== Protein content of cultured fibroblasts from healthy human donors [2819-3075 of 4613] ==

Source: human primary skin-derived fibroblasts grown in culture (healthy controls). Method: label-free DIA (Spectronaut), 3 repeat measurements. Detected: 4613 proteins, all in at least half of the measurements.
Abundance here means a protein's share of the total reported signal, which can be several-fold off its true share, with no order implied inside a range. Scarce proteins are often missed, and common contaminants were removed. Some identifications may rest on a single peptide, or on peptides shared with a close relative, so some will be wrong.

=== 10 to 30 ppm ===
symbol	name
ABRACL	Costars family protein ABRACL
ABRAXAS2	BRISC complex subunit Abraxas 2
ACACA	Acetyl-CoA carboxylase 1
ACOX1	Peroxisomal acyl-coenzyme A oxidase 1
ADGRE5	Adhesion G protein-coupled receptor E5
ADIRF	Adipogenesis regulatory factor
AFG2A	ATPase family gene 2 protein homolog A
AGL	Glycogen debranching enzyme
AK6	Adenylate kinase isoenzyme 6
AKR1C3	Aldo-keto reductase family 1 member C3
ALDH3B1	Aldehyde dehydrogenase family 3 member B1
AMPH	Amphiphysin
ANAPC7	Anaphase-promoting complex subunit 7
ANTXR1	Anthrax toxin receptor 1
APBB1IP	Amyloid beta A4 precursor protein-binding family B member 1-interacting protein
APLP2	Amyloid beta precursor like protein 2
ARHGAP10	Rho GTPase-activating protein 10
ARHGAP22	Rho GTPase-activating protein 22
ARHGAP35	Rho GTPase-activating protein 35
ARHGEF12	Rho guanine nucleotide exchange factor 12
ARID1A	AT-rich interactive domain-containing protein 1A
ARPIN	Arpin
ASCC3	Activating signal cointegrator 1 complex subunit 3
ATG5	Autophagy protein 5
ATP6AP2	Renin receptor
ATP6V1C1	V-type proton ATPase subunit C 1
ATP6V1H	V-type proton ATPase subunit H
ATP9A	Probable phospholipid-transporting ATPase IIA
ATXN2	Ataxin-2
ATXN3	Ataxin-3
BLOC1S5	Biogenesis of lysosome-related organelles complex 1 subunit 5
BORCS5	BLOC-1-related complex subunit 5
BRIX1	Ribosome biogenesis protein BRX1 homolog
C11orf54	Ester hydrolase C11orf54
CAPS	Calcyphosin
CARD19	Caspase recruitment domain-containing protein 19
CASK	Peripheral plasma membrane protein CASK
CASP7	Caspase-7
CBL	E3 ubiquitin-protein ligase CBL
CDC26	Anaphase-promoting complex subunit CDC26
CDC42EP3	Cdc42 effector protein 3
CDK11B	Cyclin-dependent kinase 11B
CDK4	Cyclin-dependent kinase 4
CDK5	Cyclin-dependent kinase 5
CHD4	Chromodomain-helicase-DNA-binding protein 4
CHST14	Carbohydrate sulfotransferase 14
CLCN7	H(+)/Cl(-) exchange transporter 7
CLN5	Bis(monoacylglycero)phosphate synthase CLN5
CNPY3	Protein canopy homolog 3
COG1	Conserved oligomeric Golgi complex subunit 1
COG5	Conserved oligomeric Golgi complex subunit 5
COL14A1	Collagen alpha-1(XIV) chain
COMMD5	COMM domain-containing protein 5
CRAT	Carnitine O-acetyltransferase
CUL2	Cullin-2
CUL4A	Cullin-4A
DCAF7	DDB1- and CUL4-associated factor 7
DDX24	ATP-dependent RNA helicase DDX24
DDX47	Probable ATP-dependent RNA helicase DDX47
DDX54	ATP-dependent RNA helicase DDX54
DHRSX	Polyprenol dehydrogenase
DHX30	ATP-dependent RNA helicase DHX30
DIDO1	Death-inducer obliterator 1
DIMT1	Dimethyladenosine transferase
DNAAF10	Dynein axonemal assembly factor 10
DNLZ	DNL-type zinc finger protein
DPY19L1	Protein C-mannosyl-transferase DPY19L1
DSG3	Desmoglein-3
EFR3A	Protein EFR3 homolog A
EHHADH	Peroxisomal bifunctional enzyme
EIF2B2	Translation initiation factor eIF2B subunit beta
EML1	Echinoderm microtubule-associated protein-like 1
EXOC6B	Exocyst complex component 6B
FAF1	FAS-associated factor 1
FAM177A1	Protein FAM177A1
FAM8A1	Protein FAM8A1
FAR1	Fatty acyl-CoA reductase 1
FBLIM1	Filamin-binding LIM protein 1
FMN2	Formin-2
FNDC3A	Fibronectin type-III domain-containing protein 3A
FOCAD	Focadhesin
FRMD6	FERM domain-containing protein 6
FUNDC2	FUN14 domain-containing protein 2
FUT8	Alpha-(1,6)-fucosyltransferase
GEMIN5	Gem-associated protein 5
GIGYF2	GRB10-interacting GYF protein 2
GJA1	Gap junction alpha-1 protein
GMPR2	GMP reductase 2
GNE	Bifunctional UDP-N-acetylglucosamine 2-epimerase/N-acetylmannosamine kinase
GOLPH3	Golgi phosphoprotein 3
GPC6	Glypican-6
GSK3B	Glycogen synthase kinase-3 beta
GUSB	Beta-glucuronidase
GYS1	Glycogen [starch] synthase, muscle
HABP4	Intracellular hyaluronan-binding protein 4
HARS2	Histidine--tRNA ligase, mitochondrial
HEXIM1	Protein HEXIM1
HMGCS1	Hydroxymethylglutaryl-CoA synthase, cytoplasmic
HS1BP3	HCLS1-binding protein 3
HSPA12A	Heat shock 70 kDa protein 12A
IDUA	Alpha-L-iduronidase
IFI35	Interferon-induced 35 kDa protein
IFIT5	Interferon-induced protein with tetratricopeptide repeats 5
IGFBP7	Insulin-like growth factor-binding protein 7
ILKAP	Integrin-linked kinase-associated serine/threonine phosphatase 2C
IMPDH1	Inosine-5'-monophosphate dehydrogenase 1
IPO8	Importin-8
ITCH	E3 ubiquitin-protein ligase Itchy homolog
IWS1	Protein IWS1 homolog
KDM1A	Lysine-specific histone demethylase 1A
KPNA4	Importin subunit alpha-3
LAGE3	EKC/KEOPS complex subunit LAGE3
LAMTOR5	Ragulator complex protein LAMTOR5
LARP4B	La-related protein 4B
LARP7	La-related protein 7
LLPH	Protein LLP homolog
LUC7L3	Luc7-like protein 3
MAD1L1	Mitotic spindle assembly checkpoint protein MAD1
MAIP1	m-AAA protease-interacting protein 1, mitochondrial
MAN2B1	Lysosomal alpha-mannosidase
MAN2B2	Epididymis-specific alpha-mannosidase
MAP2K3	Dual specificity mitogen-activated protein kinase kinase 3
MAP4K5	Mitogen-activated protein kinase kinase kinase kinase 5
MICAL1	[F-actin]-monooxygenase MICAL1
MICAL2	[F-actin]-monooxygenase MICAL2
MINDY3	Ubiquitin carboxyl-terminal hydrolase MINDY-3
MIX23	Protein MIX23
MKI67	Proliferation marker protein Ki-67
MMP2	72 kDa type IV collagenase
MOSPD2	Motile sperm domain-containing protein 2
MPZL1	Myelin protein zero-like protein 1
MRPL28	Large ribosomal subunit protein bL28m
MRPL32	Large ribosomal subunit protein bL32m
MRPL40	Large ribosomal subunit protein mL40
MRPL42	Large ribosomal subunit protein mL42
MRPL44	Large ribosomal subunit protein mL44
MRPL46	Large ribosomal subunit protein mL46
MRPL55	Large ribosomal subunit protein mL55
MRPL9	Large ribosomal subunit protein bL9m
MRPS21	Small ribosomal subunit protein bS21m
MRPS30	Large ribosomal subunit protein mL65
MRPS31	Small ribosomal subunit protein mS31
MRPS9	Small ribosomal subunit protein uS9m
MT-ND1	NADH-ubiquinone oxidoreductase chain 1
MYL6B	Myosin light chain 6B
NADK2	NAD kinase 2, mitochondrial
NDUFA8	NADH dehydrogenase [ubiquinone] 1 alpha subcomplex subunit 8
NDUFB6	NADH dehydrogenase [ubiquinone] 1 beta subcomplex subunit 6
NECTIN3	Nectin-3
NELFA	Negative elongation factor A
NELFB	Negative elongation factor B
NF2	Merlin
NFIX	Nuclear factor 1 X-type
NFYB	Nuclear transcription factor Y subunit beta
NOP9	Nucleolar protein 9
NUBP2	Cytosolic Fe-S cluster assembly factor NUBP2
NUDT1	Oxidized purine nucleoside triphosphate hydrolase
NUDT16	U8 snoRNA-decapping enzyme
NUP153	Nuclear pore complex protein Nup153
NUP50	Nuclear pore complex protein Nup50
NUP85	Nuclear pore complex protein Nup85
NXF1	Nuclear RNA export factor 1
OGFR	Opioid growth factor receptor
OTUD4	OTU domain-containing protein 4
PAAF1	Proteasomal ATPase-associated factor 1
PAF1	RNA polymerase II-associated factor 1 homolog
PARP4	Protein mono-ADP-ribosyltransferase PARP4
PAXX	Protein PAXX
PC	Pyruvate carboxylase, mitochondrial
PCCA	Propionyl-CoA carboxylase alpha chain, mitochondrial
PDXK	Pyridoxal kinase
PES1	Pescadillo homolog
PFDN5	Prefoldin subunit 5
PIP4P2	Type 2 phosphatidylinositol 4,5-bisphosphate 4-phosphatase
PLEKHO2	Pleckstrin homology domain-containing family O member 2
PLRG1	Pleiotropic regulator 1
POLR2H	DNA-directed RNA polymerases I, II, and III subunit RPABC3
PPID	Peptidyl-prolyl cis-trans isomerase D
PPIL1	Peptidyl-prolyl cis-trans isomerase-like 1
PPIL2	RING-type E3 ubiquitin-protein ligase PPIL2
PPIL4	Peptidyl-prolyl cis-trans isomerase-like 4
PPP1R13L	RelA-associated inhibitor
PPP1R9B	Neurabin-2
PPP2R5A	Serine/threonine-protein phosphatase 2A 56 kDa regulatory subunit alpha isoform
PPP2R5C	Serine/threonine-protein phosphatase 2A 56 kDa regulatory subunit gamma isoform
PPP3CA	Protein phosphatase 3 catalytic subunit alpha
PPWD1	Peptidylprolyl isomerase domain and WD repeat-containing protein 1
PRKACB	cAMP-dependent protein kinase catalytic subunit beta
PRKCA	Protein kinase C alpha type
PRPSAP2	Phosphoribosyl pyrophosphate synthase-associated protein 2
PTPRG	Receptor-type tyrosine-protein phosphatase gamma
PTPRS	Receptor-type tyrosine-protein phosphatase S
PXDN	Peroxidasin homolog
QSOX1	Sulfhydryl oxidase 1
QTRT1	Queuine tRNA-ribosyltransferase catalytic subunit 1
RABEP2	Rab GTPase-binding effector protein 2
RAMAC	RNA guanine-N7 methyltransferase activating subunit
RASA1	Ras GTPase-activating protein 1
RBCK1	RanBP-type and C3HC4-type zinc finger-containing protein 1
RBFOX2	RNA binding protein fox-1 homolog 2
RBM10	RNA-binding protein 10
RCL1	RNA 3'-terminal phosphate cyclase-like protein
RFC4	Replication factor C subunit 4
RNF114	E3 ubiquitin-protein ligase RNF114
RPTOR	Regulatory-associated protein of mTOR
RRP7A	Ribosomal RNA-processing protein 7 homolog A
SAFB2	Scaffold attachment factor B2
SASH1	SAM and SH3 domain-containing protein 1
SCIN	Scinderin
SCYL2	SCY1-like protein 2
SELENBP1	Methanethiol oxidase
SEPHS1	Selenide, water dikinase 1
SKIC2	Superkiller complex protein 2
SLC25A13	Electrogenic aspartate/glutamate antiporter SLC25A13, mitochondrial
SLC38A7	Sodium-coupled neutral amino acid transporter 7
SMN1	Survival motor neuron protein
SNAPIN	SNARE-associated protein Snapin
SNF8	Vacuolar-sorting protein SNF8
SNW1	SNW domain-containing protein 1
SNX4	Sorting nexin-4
SORD	Sorbitol dehydrogenase
SPART	Spartin
SPIN1	Spindlin-1
STAM	Signal transducing adapter molecule 1
STIM1	Stromal interaction molecule 1
STX8	Syntaxin-8
SUN1	SUN domain-containing protein 1
SUPT6H	Transcription elongation factor SPT6
SYNE2	Nesprin-2
SYNM	Synemin
TBC1D17	TBC1 domain family member 17
TBC1D23	TBC1 domain family member 23
TBL1XR1	F-box-like/WD repeat-containing protein TBL1XR1
TCAF1	TRPM8 channel-associated factor 1
TGOLN2	Trans-Golgi network integral membrane protein 2
THUMPD3	tRNA (guanine(6)-N(2))-methyltransferase THUMP3
TIMM10	Mitochondrial import inner membrane translocase subunit Tim10
TIMP2	Metalloproteinase inhibitor 2
TMEM179B	Transmembrane protein 179B
TMEM47	Transmembrane protein 47
TMEM87A	Transmembrane protein 87A
TRIM26	Tripartite motif-containing protein 26
TRIP10	Cdc42-interacting protein 4
TRNT1	CCA tRNA nucleotidyltransferase 1, mitochondrial
TRPM4	Transient receptor potential cation channel subfamily M member 4
TRRAP	Transformation/transcription domain-associated protein
TSG101	Tumor susceptibility gene 101 protein
TTC39C	Tetratricopeptide repeat protein 39C
TWSG1	Twisted gastrulation protein homolog 1
TXNDC9	Thioredoxin domain-containing protein 9
TYMP	Thymidine phosphorylase
UQCC1	Ubiquinol-cytochrome c reductase complex assembly factor 1
VAMP2	Vesicle-associated membrane protein 2
VPS37C	Vacuolar protein sorting-associated protein 37C
WBP11	WW domain-binding protein 11
YIPF6	Protein YIPF6
ZC3HAV1	Zinc finger CCCH-type antiviral protein 1